# unc-45 (UNC-45) in Caenorhabditis elegans [G5EG62]

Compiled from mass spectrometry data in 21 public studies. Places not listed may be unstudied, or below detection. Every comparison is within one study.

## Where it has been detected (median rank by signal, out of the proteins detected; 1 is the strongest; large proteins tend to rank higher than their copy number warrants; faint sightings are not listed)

- young adult	#510 of 5200 (2 studies, 240 to 780)
- larva	#690 of 3300 (1 study)
- whole animal	#920 of 4700 (4 studies, 240 to 1200)
- dauer larva	#990 of 3100 (1 study)
- embryo	#910 of 1900 (1 study)
- whole organism	#1600 of 4100 (6 studies, 1100 to 2300)
- whole body	#1900 of 5100 (5 studies, 1100 to 2500)

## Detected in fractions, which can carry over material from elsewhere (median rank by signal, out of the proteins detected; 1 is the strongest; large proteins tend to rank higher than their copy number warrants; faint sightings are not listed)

- whole animal, insoluble fraction	#830 of 3900 (1 study)

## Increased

- whole daf-2(e1370) mutant Caenorhabditis elegans larvae | L3 larvae (exiting dauer) vs dauer larvae | 1.9x (n=3)
- insoluble fraction of lysate from non-synchronized hsp-17 deletion Caenorhabditis elegans heated at 37 °C | added Sip1 vs no added chaperone | 1.6x (n=4)
- whole adult C. elegans worms | daf-2(e1370) vs wild type, both at day 15 of adulthood | 3.3x (n=4)

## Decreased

- insoluble protein aggregates from Caenorhabditis elegans | day 6 vs day 0, wild type | 1.8x (n=3)
- soluble fraction of lysate from non-synchronized hsp-17 deletion Caenorhabditis elegans heated at 37 °C | added Hsp17 vs no added chaperone | 1.6x (n=4)
- soluble fraction of lysate from non-synchronized hsp-17 deletion Caenorhabditis elegans heated at 37 °C | added Sip1 vs no added chaperone | 2x (n=4)
- whole adult C. elegans worms | day 15 vs day 1 of adulthood, wild type | 2.5x (n=4)

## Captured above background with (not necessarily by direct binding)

- antiserum co-immunoprecipitations from lysate of mixed-stage Caenorhabditis elegans worms | Sip1 pull-down vs pre-immune serum control, at 20 °C | 7.1x (n=3)
- antiserum co-immunoprecipitations from lysate of mixed-stage Caenorhabditis elegans worms | Hsp16.2 pull-down vs pre-immune serum control, at 20 °C | 7.9x (n=3)
- antiserum co-immunoprecipitations from lysate of mixed-stage Caenorhabditis elegans worms | Sip1 pull-down vs pre-immune serum control, at 37 °C | 4.3x (n=3)
- antiserum co-immunoprecipitations from lysate of mixed-stage Caenorhabditis elegans worms | Hsp16.2 pull-down vs pre-immune serum control, at 37 °C | 4.7x (n=3)